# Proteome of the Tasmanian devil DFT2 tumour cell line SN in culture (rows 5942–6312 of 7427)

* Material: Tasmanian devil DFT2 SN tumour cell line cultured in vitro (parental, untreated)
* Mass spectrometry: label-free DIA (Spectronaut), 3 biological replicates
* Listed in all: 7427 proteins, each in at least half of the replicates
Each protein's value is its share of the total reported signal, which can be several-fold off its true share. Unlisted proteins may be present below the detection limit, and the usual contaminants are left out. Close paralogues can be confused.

Gene	Accession	Protein	Amount (ppm)	Detected in
GAN	G3W2J2	Gigaxonin	6	3/3
UBR3	G3X102	E3 ubiquitin-protein ligase	6	3/3
MACROD1	A0A7N4PF18	Mono-ADP ribosylhydrolase 1	6	3/3
CEP112	A0A7N4NHR7	Centrosomal protein 112	6	3/3
MED28	A0A7N4PHT4	Mediator of RNA polymerase II transcription subunit 28	6	3/3
PIGG	A0A7N4P864	GPI ethanolamine phosphate transferase 2	6	3/3
A0A7N4PDH6	A0A7N4PDH6	Nudix hydrolase domain-containing protein	6	3/3
HELZ	A0A7N4Q036	Helicase with zinc finger	6	3/3
FKBP14	A0A7N4PFE3	peptidylprolyl isomerase	6	3/3
CYP1B1	A0A7N4V3R4	Cytochrome P450 family 1 subfamily B member 1	6	3/3
TMEM132A	G3W755	Transmembrane protein 132A	6	3/3
ALS2	A0A7N4P243	Alsin Rho guanine nucleotide exchange factor ALS2	6	3/3
NOTCH2	G3WTR0	Notch receptor 2	6	3/3
LOC100917146	G3WCK6	Sulfotransferase	6	3/3
SFR1	A0A7N4NHR3	Swi5-dependent recombination DNA repair protein 1 homolog	6	3/3
ACVR1	G3WYP9	Serine/threonine-protein kinase receptor	6	3/3
ZNF292	G3W3B7	Zinc finger protein 292	6	3/3
KMT2A	G3WHA2	Histone-lysine N-methyltransferase	6	3/3
NAF1	A0A7N4PDQ1	H/ACA ribonucleoprotein complex non-core subunit NAF1	6	3/3
GGT5	G3VM82	Gamma-glutamyltransferase 5	6	3/3
COBL	A0A7N4UY36	Cordon-bleu ubiquitin-like domain-containing protein	6	3/3
PRMT8	G3W0H9	Protein arginine methyltransferase 8	6	3/3
RUFY2	G3WAI9	RUN and FYVE domain containing 2	6	3/3
MCUB	A0A7N4PDQ7	Calcium uniporter regulatory subunit MCUb	6	3/3
COQ8A	G3WAS1	Coenzyme Q8A	6	3/3
INTS5	A0A7N4NZX5	Integrator complex subunit 5	5.9	3/3
DDAH1	A0A7N4NY03	dimethylargininase	5.9	3/3
PIK3R3	A0A7N4PEE9	Phosphoinositide-3-kinase regulatory subunit 3	5.9	3/3
ALKBH5	A0A7N4V7A5	RNA demethylase ALKBH5	5.9	3/3
ESCO2	G3X237	Establishment of sister chromatid cohesion N-acetyltransferase 2	5.9	3/3
WDR73	A0A7N4PHA7	WD repeat domain 73	5.9	3/3
KAT14	G3X1U2	Lysine acetyltransferase 14	5.9	3/3
LIAS	A0A7N4UYM0	Lipoyl synthase, mitochondrial	5.9	3/3
ETV6	G3WQ55	ETS variant transcription factor 6	5.9	3/3
ARHGEF4	A0A7N4NGL0	Rho guanine nucleotide exchange factor 4	5.9	3/3
LRRC45	G3VWV6	Leucine rich repeat containing 45	5.9	2/3
PITPNM2	G3WL80	Phosphatidylinositol transfer protein membrane associated 2	5.9	3/3
SMYD2	A0A7N4PX32	N-lysine methyltransferase SMYD2	5.9	3/3
CWF19L2	A0A7N4V1J7	CWF19 like cell cycle control factor 2	5.9	3/3
FBXW9	G3WTC6	F-box and WD repeat domain containing 9	5.9	2/3
LOC116420621	A0A7N4NGU8	Cell division cycle associated 3	5.9	3/3
DCK	G3X2G4	Deoxycytidine kinase	5.9	3/3
PEX3	A0A7N4V6M2	Peroxisomal assembly protein PEX3	5.9	3/3
HUS1	G3W0W1	Checkpoint protein HUS1	5.9	3/3
LOC100931911	A0A7N4PMY4	Death domain-containing protein	5.9	2/3
SLC35F1	A0A7N4NL53	Solute carrier family 35 member F1	5.9	3/3
TFB1M	G3WJF2	rRNA adenine N(6)-methyltransferase	5.9	3/3
KIAA1191	A0A7N4PC69	Putative monooxygenase p33MONOX	5.9	3/3
ACTR5	G3WUB2	Actin related protein 5	5.9	3/3
SERGEF	A0A7N4V1M8	Secretion regulating guanine nucleotide exchange factor	5.9	3/3
C1orf35	G3WP74	Chromosome 1 open reading frame 35	5.9	3/3
ZNF330	A0A7N4V7R3	Zinc finger protein 330	5.8	3/3
LACC1	G3WSM3	Laccase domain containing 1	5.8	3/3
RAB43	A0A7N4P9L0	RAB43, member RAS oncogene family	5.8	3/3
A0A7N4UYM5	A0A7N4UYM5	WW domain containing oxidoreductase	5.8	3/3
LOC105749457	A0A7N4NML1	C2H2-type domain-containing protein	5.8	3/3
ATRIP	A0A7N4PHT0	ATR interacting protein	5.8	3/3
TBC1D7	G3W592	TBC1 domain family member 7	5.8	3/3
NFKB2	G3X3M2	Nuclear factor kappa B subunit 2	5.8	3/3
ARAF	G3VVG4	non-specific serine/threonine protein kinase	5.8	3/3
APBB2	G3WWW6	Amyloid beta precursor protein binding family B member 2	5.8	3/3
SLC12A7	A0A7N4V4K4	Solute carrier family 12 member 7	5.8	2/3
SLC26A6	G3WFG9	Solute carrier family 26 member 6	5.8	3/3
EDA	A0A7N4NVH0	Ectodysplasin A	5.8	3/3
ANKRD46	A0A7N4NVM5	Ankyrin repeat domain 46	5.8	2/3
SMAD5	G3VXD7	Mothers against decapentaplegic homolog	5.8	3/3
MAP3K2	G3VVK8	Mitogen-activated protein kinase kinase kinase 2	5.8	3/3
DTX2	G3WCK5	E3 ubiquitin-protein ligase	5.8	3/3
GTF3C3	G3WVF6	General transcription factor IIIC subunit 3	5.8	3/3
CNOT4	G3WKR3	CCR4-NOT transcription complex subunit 4	5.8	3/3
LOC100918797	G3W1N7	F-box domain-containing protein	5.8	3/3
CKAP2	G3W865	Cytoskeleton-associated protein 2 C-terminal domain-containing protein	5.8	3/3
KNL1	A0A7N4P6W5	Knl1 C-terminal RWD domain-containing protein	5.8	3/3
A0A7N4V593	A0A7N4V593	RRM domain-containing protein	5.8	3/3
RSBN1	A0A7N4P6G3	Round spermatid basic protein 1	5.8	3/3
CRTC2	G3WDY2	CREB regulated transcription coactivator 2	5.8	3/3
FUT8	A0A7N4PTB2	Alpha-(1,6)-fucosyltransferase	5.8	3/3
CSKMT	A0A7N4P9B0	Citrate synthase lysine methyltransferase	5.8	3/3
MARS2	G3X0K4	Methionine--tRNA ligase, mitochondrial	5.8	3/3
ITIH5	G3X008	Inter-alpha-trypsin inhibitor heavy chain 5	5.8	3/3
TENT4B	A0A7N4P198	Terminal nucleotidyltransferase 4B	5.7	3/3
FAM171A1	G3WPX3	Family with sequence similarity 171 member A1	5.7	3/3
RNF122	G3W1K7	Ring finger protein 122	5.7	3/3
CRCP	A0A7N4NTI6	DNA-directed RNA polymerase III subunit RPC9	5.7	3/3
TXNDC16	G3VF54	Thioredoxin domain containing 16	5.7	3/3
GARRE1	A0A7N4NPN4	Granule associated Rac and RHOG effector 1	5.7	3/3
EXTL3	A0A7N4PK72	Exostosin like glycosyltransferase 3	5.7	3/3
MTMR14	G3WQW7	Myotubularin related protein 14	5.7	3/3
NAV1	G3VYS2	Neuron navigator 1	5.7	3/3
KIF22	G3W628	Kinesin-like protein	5.7	3/3
DNMT3A	G3VZR3	DNA (cytosine-5-)-methyltransferase	5.7	3/3
PIGO	A0A7N4PBN5	GPI ethanolamine phosphate transferase 3	5.7	3/3
ZNF503	G3WJG4	Zinc finger protein 503	5.7	3/3
FAH	G3WQ22	Fumarylacetoacetase	5.7	2/3
TSEN54	G3X134	tRNA splicing endonuclease subunit 54	5.7	3/3
TANC1	G3X3E6	Tetratricopeptide repeat, ankyrin repeat and coiled-coil containing 1	5.7	3/3
HAUS4	A0A7N4UZD3	HAUS augmin like complex subunit 4	5.7	3/3
LRRK2	G3WVN1	non-specific serine/threonine protein kinase	5.7	3/3
GANC	G3VWT5	Glucosidase alpha, neutral C	5.7	3/3
NBEA	A0A7N4V4F4	Neurobeachin	5.7	3/3
BBS4	A0A7N4V5L2	Bardet-Biedl syndrome 4	5.7	2/3
SH3BP1	G3VH13	SH3 domain binding protein 1	5.7	2/3
PTPRJ	A0A7N4PNM7	protein-tyrosine-phosphatase	5.7	3/3
FZD2	A0A7N4NR23	Frizzled-2	5.7	3/3
C3	A0A7N4V6H3	Complement C3	5.7	3/3
NTAN1	A0A7N4P6R4	N-terminal asparagine amidase	5.7	3/3
FAM32A	A0A7N4P5G1	Protein FAM32A	5.7	3/3
RERE	A0A7N4NS29	Arginine-glutamic acid dipeptide repeats	5.7	3/3
ZDHHC20	A0A7N4UWY6	Palmitoyltransferase	5.7	3/3
NRP1	A0A7N4PQD8	Neuropilin	5.6	3/3
A0A7N4P2D4	A0A7N4P2D4	Latent transforming growth factor beta binding protein 3	5.6	3/3
LTO1	A0A7N4V2F2	LTO1 maturation factor of ABCE1	5.6	3/3
WDR41	A0A7N4NTN2	WD repeat domain 41	5.6	3/3
MAP3K15	G3WQ66	mitogen-activated protein kinase kinase kinase	5.6	3/3
CENPS	A0A7N4NH22	Centromere protein S	5.6	3/3
NOL4L	A0A7N4V2I1	Nucleolar protein 4 like	5.6	3/3
NEURL4	G3VXE1	Neuralized E3 ubiquitin protein ligase 4	5.6	3/3
TMEM126B	A0A7N4PBU8	Transmembrane protein 126B	5.6	3/3
FBXO11	G3W0E3	F-box protein 11	5.6	3/3
CNST	G3W670	Consortin, connexin sorting protein	5.6	3/3
ELMOD2	G3X1A5	ELMO domain containing 2	5.6	3/3
RARS2	G3WA78	arginine--tRNA ligase	5.6	3/3
UNC93B1	G3VHS8	Unc-93 homolog B1, TLR signaling regulator	5.6	2/3
LOC100920670	G3VUW9	Rab-GAP TBC domain-containing protein	5.6	3/3
CALHM5	A0A7N4V576	Calcium homeostasis modulator family member 5	5.6	2/3
ARID4B	G3WR68	AT-rich interaction domain 4B	5.6	3/3
SRPK3	G3VA34	SRSF protein kinase 3	5.6	3/3
MAPK8IP3	G3WHQ8	Mitogen-activated protein kinase 8 interacting protein 3	5.6	3/3
EHBP1	A0A7N4PWY2	EH domain binding protein 1	5.6	3/3
MALT1	G3WQQ9	MALT1 paracaspase	5.6	2/3
TCAIM	G3WZ74	T cell activation inhibitor, mitochondrial	5.6	2/3
ZFYVE27	G3X0G3	Protrudin	5.6	3/3
C3H21orf91	A0A7N4PRJ7	Protein EURL homolog	5.6	2/3
NKD1	A0A7N4NL44	Protein naked cuticle homolog	5.6	3/3
APLP2	G3VZN8	Amyloid beta precursor like protein 2	5.6	3/3
VWF	G3WFE5	von Willebrand factor	5.6	3/3
DENND1A	A0A7N4NZ05	UDENN domain-containing protein	5.6	3/3
TNRC6B	G3W758	Trinucleotide repeat containing adaptor 6B	5.5	3/3
NCOA1	A0A7N4NS31	Nuclear receptor coactivator	5.5	3/3
SCOC	G3VL90	Short coiled-coil protein	5.5	3/3
TTC13	G3X0T4	Tetratricopeptide repeat domain 13	5.5	3/3
INPP5F	G3WBM6	Inositol polyphosphate-5-phosphatase F	5.5	3/3
C6H11orf58	G3W1R5	Small acidic protein	5.5	3/3
AMMECR1L	G3WPL7	AMMECR1 domain-containing protein	5.5	3/3
GNPTG	G3W2C1	N-acetylglucosamine-1-phosphate transferase subunit gamma	5.5	3/3
IL27RA	G3W768	Fibronectin type-III domain-containing protein	5.5	3/3
GATB	G3WE99	Glutamyl-tRNA(Gln) amidotransferase subunit B, mitochondrial	5.5	3/3
MPG	A0A7N4NSB5	DNA-3-methyladenine glycosylase II	5.5	3/3
SLC30A1	G3WQM6	Solute carrier family 30 member 1	5.5	3/3
ABCA1	G3VZP0	ATP binding cassette subfamily A member 1	5.5	3/3
WDR45B	A0A7N4NFZ1	WD repeat domain 45B	5.5	3/3
C1H18orf32	A0A7N4PDY3	CR032 protein	5.5	3/3
LIG4	A0A7N4NYN2	DNA ligase	5.5	3/3
FHDC1	A0A7N4PHW6	FH2 domain containing 1	5.5	3/3
GLCE	A0A7N4PQJ6	heparosan-N-sulfate-glucuronate 5-epimerase	5.5	3/3
MLLT3	G3WU72	MLLT3 super elongation complex subunit	5.5	3/3
TBC1D12	A0A7N4P8R4	TBC1 domain family member 12	5.5	3/3
DHRSX	A0A7N4V2N9	Dehydrogenase/reductase X-linked	5.5	2/3
MEX3C	G3W660	Mex-3 RNA binding family member C	5.5	3/3
RAB27B	G3WXN2	small monomeric GTPase	5.4	2/3
SNX16	G3W9B8	Sorting nexin 16	5.4	3/3
MKNK2	A0A7N4NUS7	MAPK interacting serine/threonine kinase 2	5.4	3/3
ZNF384	A0A7N4PD61	Zinc finger protein 384	5.4	3/3
SETD6	G3WH78	N-lysine methyltransferase SETD6	5.4	3/3
MGAT5	G3WJ72	alpha-1,6-mannosyl-glycoprotein 6-beta-N-acetylglucosaminyltransferase	5.4	3/3
LOC100916049	A0A7N4V2K5	IF rod domain-containing protein	5.4	3/3
ARSL	A0A7N4PR83	Arylsulfatase L	5.4	2/3
MRPL32	G3VST7	Mitochondrial ribosomal protein L32	5.4	3/3
NUBPL	G3W313	NUBP iron-sulfur cluster assembly factor, mitochondrial	5.4	3/3
RBM46	A0A7N4NIS9	Probable RNA-binding protein 46	5.4	2/3
SFXN4	A0A7N4PUP8	Sideroflexin 4	5.4	3/3
WDR83	G3WTL7	WD repeat domain 83	5.4	3/3
ORMDL2	A0A7N4V856	ORM1-like protein	5.4	3/3
PIP4P2	A0A7N4PWY0	Phosphatidylinositol-4,5-bisphosphate 4-phosphatase	5.4	3/3
TSEN2	A0A7N4NWR9	tRNA-splicing endonuclease subunit Sen2	5.4	3/3
LOC100928819	A0A7N4P2U7	Grh/CP2 DB domain-containing protein	5.4	3/3
DHX37	G3VBB8	Activating signal cointegrator 1 complex subunit 3	5.4	3/3
D2HGDH	A0A7N4PCG1	D-2-hydroxyglutarate dehydrogenase	5.4	3/3
CENPE	G3VKC4	Kinesin motor domain-containing protein	5.4	3/3
MTRR	G3VX21	5-methyltetrahydrofolate-homocysteine methyltransferase reductase	5.4	3/3
LRRC8C	G3X1Z8	Leucine rich repeat containing 8 VRAC subunit C	5.4	3/3
DCBLD2	A0A7N4PIX0	Discoidin, CUB and LCCL domain containing 2	5.4	3/3
PIAS4	A0A7N4NFV7	Protein inhibitor of activated STAT 4	5.4	3/3
SUPT3H	A0A7N4NTA2	SPT3 homolog, SAGA and STAGA complex component	5.4	3/3
MINPP1	G3VNL6	Multiple inositol polyphosphate phosphatase 1	5.3	3/3
A0A7N4PRW9	A0A7N4PRW9	WW domain-containing protein	5.3	3/3
RFK	A0A7N4V7T4	riboflavin kinase	5.3	3/3
TMEM167B	A0A7N4NTT7	Protein kish	5.3	2/3
HPS3	A0A7N4NXC5	Hermansky-Pudlak syndrome 3 protein homolog	5.3	3/3
ITFG1	A0A7N4PGZ1	Integrin alpha FG-GAP repeat containing 1	5.3	3/3
CCNL1	G3X3I6	Cyclin L1	5.3	3/3
KDM6A	A0A7N4NQ27	[histone H3]-trimethyl-L-lysine(27) demethylase	5.3	3/3
IGHMBP2	G3VF24	Immunoglobulin mu DNA binding protein 2	5.3	3/3
THNSL1	G3WWT9	Threonine synthase like 1	5.3	3/3
MYD88	A0A7N4PZT4	Myeloid differentiation primary response protein MyD88	5.3	3/3
ERCC1	A0A7N4P4I8	ERCC1-like central domain-containing protein	5.3	3/3
ITGB4	G3WZZ0	Integrin beta	5.3	2/3
A0A7N4V5J8	A0A7N4V5J8	MARVEL domain-containing protein	5.3	3/3
STK4	A0A7N4NSZ6	non-specific serine/threonine protein kinase	5.3	3/3
LOC100919466	A0A7N4V6L1	arylamine N-acetyltransferase	5.3	3/3
DOLK	G3X3R8	dolichol kinase	5.3	2/3
FOXJ3	A0A7N4PG84	Forkhead box J3	5.3	3/3
TTC8	A0A7N4NKT2	Tetratricopeptide repeat domain 8	5.3	3/3
YIPF1	G3VXQ6	Protein YIPF	5.3	3/3
ZBTB1	A0A7N4NVN7	Zinc finger and BTB domain containing 1	5.3	3/3
BTBD8	G3WC83	BTB domain containing 8	5.3	3/3
PIK3C2A	G3VD73	Phosphatidylinositol-4-phosphate 3-kinase catalytic subunit type 2 alpha	5.3	3/3
TMEM39A	A0A7N4PTK1	Transmembrane protein 39A	5.3	3/3
nd2	G8XYV5	NADH-ubiquinone oxidoreductase chain 2	5.3	3/3
ATP9A	A0A7N4V3Z9	Phospholipid-transporting ATPase	5.3	3/3
MTARC2	G3WBV4	Mitochondrial amidoxime reducing component 2	5.3	3/3
ISYNA1	A0A7N4PQE9	Inositol-3-phosphate synthase 1	5.3	3/3
ALG2	A0A7N4NRK5	Alpha-1,3/1,6-mannosyltransferase ALG2	5.3	3/3
CLK3	G3WQI1	CDC like kinase 3	5.3	3/3
PHLDA3	A0A7N4PBQ0	Pleckstrin homology like domain family A member 3	5.3	3/3
LZTS2	G3WL08	Leucine zipper putative tumor suppressor 2	5.2	3/3
DPH6	A0A7N4PFR9	Diphthine--ammonia ligase	5.2	3/3
SGCE	A0A7N4NXS1	Sarcoglycan epsilon	5.2	3/3
NCOA6	A0A7N4PNR1	Nuclear receptor coactivator 6	5.2	3/3
ZCCHC10	A0A7N4Q0N9	Zinc finger CCHC-type containing 10	5.2	3/3
MPST	A0A7N4NJV8	Sulfurtransferase	5.2	3/3
A0A7N4PWM5	A0A7N4PWM5	Protein MIS12 homolog	5.2	3/3
TRMT13	G3VS28	tRNA:m(4)X modification enzyme TRM13	5.2	3/3
CLSTN1	G3VEH9	Calsyntenin 1	5.2	3/3
MAN1A2	G3VVB6	alpha-1,2-Mannosidase	5.2	3/3
DICER1	G3WFC6	Endoribonuclease Dicer	5.2	3/3
POP7	A0A7N4NFT3	Ribonuclease P protein subunit p20	5.2	3/3
ECD	G3VPQ7	Ecdysoneless cell cycle regulator	5.2	3/3
PCGF6	A0A7N4NSV6	Polycomb group ring finger 6	5.2	3/3
KDM3A	G3WJ42	Lysine-specific demethylase	5.2	3/3
CCDC59	A0A7N4NNS3	Coiled-coil domain containing 59	5.2	3/3
LOC100921010	G3VPI8	separase	5.2	3/3
FTO	A0A7N4NFL0	Alpha-ketoglutarate-dependent dioxygenase FTO	5.2	3/3
VCPKMT	A0A7N4PXZ3	Valosin containing protein lysine methyltransferase	5.2	3/3
TTC5	G3WGM9	Tetratricopeptide repeat domain 5	5.2	3/3
KANSL2	A0A7N4UXV8	KAT8 regulatory NSL complex subunit 2	5.2	3/3
ABCB10	G3WN80	ATP binding cassette subfamily B member 10	5.2	3/3
PELI1	A0A7N4NUU8	E3 ubiquitin-protein ligase pellino homolog	5.2	3/3
TRMT10A	G3W8V9	tRNA methyltransferase 10 homolog A	5.2	3/3
SGK3	A0A7N4NSI5	Serum/glucocorticoid regulated kinase family member 3	5.2	3/3
KLHL15	A0A7N4P206	Kelch-like protein 15	5.2	3/3
SLC39A1	G3WE50	Solute carrier family 39 member 1	5.2	3/3
AZI2	A0A7N4NZQ7	5-azacytidine induced 2	5.2	3/3
GGNBP2	G3VRR8	Gametogenetin-binding protein 2	5.2	3/3
A0A7N4PTC1	A0A7N4PTC1	DUF4211 domain-containing protein	5.2	3/3
C1orf116	A0A7N4P9T3	Chromosome 1 open reading frame 116	5.1	3/3
NT5C3A	A0A7N4NTU9	5'-nucleotidase	5.1	3/3
ING2	A0A7N4NSM3	Inhibitor of growth protein	5.1	3/3
P2RY1	A0A7N4PH97	P2Y purinoceptor 1	5.1	3/3
XPR1	G3VTG6	Solute carrier family 53 member 1	5.1	3/3
LOC100923033	G3VLB1	Activator of basal transcription 1	5.1	3/3
HINT2	G3WLV8	Histidine triad nucleotide binding protein 2	5.1	3/3
C10orf88	A0A7N4PL06	Chromosome 10 open reading frame 88	5.1	3/3
PSMC3IP	A0A7N4NJQ9	Homologous-pairing protein 2 homolog	5.1	3/3
HPS5	G3WTX6	Hermansky-Pudlak syndrome 5 protein homolog	5.1	3/3
ULK3	A0A7N4PLX2	Serine/threonine-protein kinase ULK3	5.1	3/3
KLHDC2	A0A7N4NJY2	Kelch domain containing 2	5.1	3/3
SOD3	G3W9F8	Superoxide dismutase	5.1	2/3
EIF4E2	A0A7N4NZ38	Eukaryotic translation initiation factor 4E family member 2	5.1	3/3
CDC42EP4	G3WSC4	CDC42 effector protein 4	5.1	3/3
CTDSP1	A0A7N4PRT0	protein-serine/threonine phosphatase	5.1	3/3
TXNRD2	A0A7N4P350	thioredoxin-disulfide reductase	5.1	3/3
WAC	A0A7N4P1N9	WW domain containing adaptor with coiled-coil	5.1	3/3
LPL	G3W1U8	Lipoprotein lipase	5.1	3/3
NBR1	A0A7N4PFG2	NBR1 autophagy cargo receptor	5.1	3/3
MTG1	G3WBK4	Mitochondrial GTPase 1	5.1	3/3
DAXX	A0A7N4PCY2	Death domain-associated protein 6	5.1	3/3
LOC100930449	A0A7N4PK86	Uncharacterized protein	5.1	3/3
SCARB1	G3VH07	Scavenger receptor class B member 1	5.1	3/3
JUP	G3VP42	Junction plakoglobin	5.1	3/3
LOC100920817	A0A7N4V729	C2H2-type domain-containing protein	5.1	3/3
MRS2	G3VZC8	Magnesium transporter	5.1	3/3
BTBD1	G3X0I5	BTB domain containing 1	5.1	3/3
ZNF451	G3VJU1	Zinc finger protein 451	5.1	3/3
ELOVL6	A0A7N4V3T7	Elongation of very long chain fatty acids protein 6	5.1	3/3
SMCR8	G3VAR3	SMCR8-C9orf72 complex subunit	5.1	3/3
A0A7N4NUI9	A0A7N4NUI9	ATPase H+ transporting accessory protein 1	5.1	3/3
NOS1	G3W2Q3	Nitric oxide synthase 1	5.1	2/3
GPN1	G3WP65	GPN-loop GTPase	5.1	3/3
ZFYVE9	G3VZ23	Zinc finger FYVE domain-containing protein	5	3/3
TOR4A	A0A7N4NPV8	Torsin family 4 member A	5	3/3
CUEDC1	G3VU39	CUE domain containing 1	5	3/3
A0A7N4PB92	A0A7N4PB92	TSC22 domain family member 1	5	3/3
KIF14	G3WND0	Kinesin family member 14	5	3/3
RFXANK	A0A7N4PEX4	Regulatory factor X associated ankyrin containing protein	5	3/3
CDKN1B	A0A7N4PB29	Cyclin dependent kinase inhibitor 1B	5	3/3
PTP4A3	A0A7N4NGG7	Protein tyrosine phosphatase 4A3	5	3/3
LOC100922849	A0A7N4P908	RNA binding motif protein 4	5	3/3
PHF20L1	G3WI79	PHD finger protein 20-like protein 1	5	3/3
IBTK	G3WDD8	Inhibitor of Bruton tyrosine kinase	5	3/3
AKAP10	A0A7N4NYI3	RGS domain-containing protein	5	3/3
MDM1	G3VIE0	Nuclear protein MDM1	5	3/3
CACTIN	G3VUV6	Splicing factor Cactin	5	3/3
MYBL2	G3VTJ3	MYB proto-oncogene like 2	5	3/3
MAPKAP1	A0A7N4P4S0	Target of rapamycin complex 2 subunit MAPKAP1	5	3/3
SPRYD3	G3VG19	SPRY domain containing 3	5	3/3
AIFM2	A0A7N4V840	Apoptosis inducing factor mitochondria associated 2	5	3/3
BBS2	G3W852	Bardet-Biedl syndrome 2 protein homolog	5	3/3
POP5	A0A7N4PQ62	Ribonuclease P/MRP protein subunit POP5	5	3/3
WDTC1	A0A7N4PJ93	WD and tetratricopeptide repeats 1	5	3/3
CEP131	A0A7N4PA17	Centrosomal protein 131	5	3/3
C5orf63	A0A7N4Q0S6	Glutaredoxin-like protein	5	3/3
SLC25A16	G3W8N7	Solute carrier family 25 member 16	5	3/3
PLXDC2	A0A7N4UYL8	Plexin domain containing 2	5	3/3
TTC17	G3X3S8	Tetratricopeptide repeat domain 17	5	3/3
GRPEL2	A0A7N4Q0X5	GrpE like 2, mitochondrial	5	3/3
ZNRF1	A0A7N4PUI7	Zinc and ring finger 1	5	3/3
RBX1	A0A7N4PWL2	RING-type domain-containing protein	5	3/3
ITPRIP	A0A7N4NUY5	Inositol 1,4,5-trisphosphate receptor interacting protein	5	3/3
KATNIP	G3VR50	Katanin interacting protein	5	3/3
CMTM4	A0A7N4PTI3	CKLF like MARVEL transmembrane domain containing 4	5	3/3
SHFL	G3W6B3	Shiftless antiviral inhibitor of ribosomal frameshifting	5	3/3
BLTP3B	A0A7N4P2H2	UHRF1 binding protein 1 like	5	3/3
G3W3N2	G3W3N2	Transport and golgi organization 2 homolog	4.9	3/3
PDZD11	A0A7N4NUH3	PDZ domain-containing protein	4.9	3/3
PHC1	A0A7N4P5L7	Polyhomeotic homolog 1	4.9	3/3
NFATC3	G3W8R8	Nuclear factor of activated T cells 3	4.9	3/3
ZNF143	A0A7N4PUD0	Zinc finger protein 143	4.9	3/3
ERCC6L	A0A7N4NL24	ERCC excision repair 6 like, spindle assembly checkpoint helicase	4.9	3/3
METTL15	G3WTP4	Methyltransferase like 15	4.9	3/3
MYO5C	G3WYP4	Myosin VC	4.9	3/3
CYTH3	A0A7N4P2W5	Cytohesin 3	4.9	3/3
TAB2	A0A7N4PJT1	TGF-beta activated kinase 1 (MAP3K7) binding protein 2	4.9	3/3
POLI	G3VNC1	DNA polymerase iota	4.9	3/3
MTIF3	G3WX92	Mitochondrial translational initiation factor 3	4.9	3/3
SNRNP48	A0A7N4NJY1	Small nuclear ribonucleoprotein U11/U12 subunit 48	4.9	3/3
PCYOX1L	A0A7N4NTU2	Prenylcysteine oxidase 1 like	4.9	3/3
TAX1BP1	A0A7N4V3I4	Tax1 binding protein 1	4.9	3/3
GALC	A0A7N4PBJ4	Galactocerebrosidase	4.9	3/3
FAM76A	A0A7N4NWG7	Family with sequence similarity 76 member A	4.9	3/3
APBA2	A0A7N4Q114	Amyloid beta precursor protein binding family A member 2	4.9	2/3
ELK3	A0A7N4P1J9	ETS transcription factor ELK3	4.9	3/3
ACTR8	A0A7N4NY56	Actin-related protein 8	4.9	3/3
DENND5B	G3VMQ3	DENN domain containing 5B	4.9	3/3
MSANTD2	A0A7N4PKK1	Myb/SANT DNA binding domain containing 2	4.9	3/3
LOC100928618	G3VQL2	tRNA (uracil(54)-C(5))-methyltransferase	4.9	3/3
PHYHIPL	A0A7N4P094	Phytanoyl-CoA 2-hydroxylase interacting protein like	4.9	2/3
LIX1L	A0A7N4NRY7	Limb and CNS expressed 1 like	4.9	3/3
ABL2	A0A7N4NRP8	Tyrosine-protein kinase	4.9	3/3
MFSD5	A0A7N4NFZ3	Molybdate-anion transporter	4.9	2/3
SPATA13	G3W7K1	Spermatogenesis associated 13	4.9	3/3
THBS1	G3VTZ6	Thrombospondin 1	4.9	3/3
ANKRD50	G3VYV3	Ankyrin repeat domain containing 50	4.9	3/3
ASTE1	G3VU98	Asteroid homolog 1	4.9	3/3
CCM2	A0A7N4PAQ7	PID domain-containing protein	4.8	3/3
MFAP3	G3VEW9	Microfibril associated protein 3	4.8	3/3
EOGT	G3WUE7	EGF domain specific O-linked N-acetylglucosamine transferase	4.8	3/3
CDIN1	A0A7N4NJ72	CDAN1-interacting nuclease 1	4.8	3/3
LIPT2	A0A7N4PQ31	Putative lipoyltransferase 2, mitochondrial	4.8	3/3
ACOT7	A0A7N4PH54	Acyl-CoA thioesterase 7	4.8	2/3
EXT2	A0A7N4NQG8	Exostosin glycosyltransferase 2	4.8	3/3
MLH1	A0A7N4NRW4	DNA mismatch repair protein S5 domain-containing protein	4.8	3/3
RDH10	G3WMQ7	Retinol dehydrogenase 10	4.8	2/3
RICTOR	A0A7N4PRZ3	RPTOR independent companion of MTOR complex 2	4.8	3/3
DNASE1L1	G3VF37	Deoxyribonuclease	4.8	3/3
TBC1D32	A0A7N4PLQ9	TBC1 domain family member 32	4.8	3/3
GCC1	G3WQJ7	GRIP and coiled-coil domain containing 1	4.8	3/3
USP38	G3WC45	Ubiquitin specific peptidase 38	4.8	3/3
KPNA5	G3W1I8	Importin subunit alpha	4.8	3/3
SKA3	A0A7N4NNC6	Spindle and kinetochore-associated protein 3	4.8	3/3
CDH7	G3W7N1	Cadherin domain-containing protein	4.8	3/3
WWC3	G3WU14	WWC family member 3	4.8	3/3
TAF1	A0A7N4PV18	Transcription initiation factor TFIID subunit	4.7	3/3
LOC100918029	A0A7N4V2U7	Flavin-containing monooxygenase	4.7	3/3
SEMA4F	G3WVI1	Sema domain-containing protein	4.7	2/3
PRDM16	A0A7N4UYM2	PR/SET domain 16	4.7	3/3
UBTD2	A0A7N4NVW5	Ubiquitin domain containing 2	4.7	3/3
LOC100925748	A0A7N4NPY7	Uncharacterized protein	4.7	3/3
MPDZ	A0A7N4NV70	Multiple PDZ domain crumbs cell polarity complex component	4.7	2/3
R3HDM4	G3VJV0	R3H domain-containing protein	4.7	2/3
ARSB	A0A7N4NMJ2	Arylsulfatase B	4.7	3/3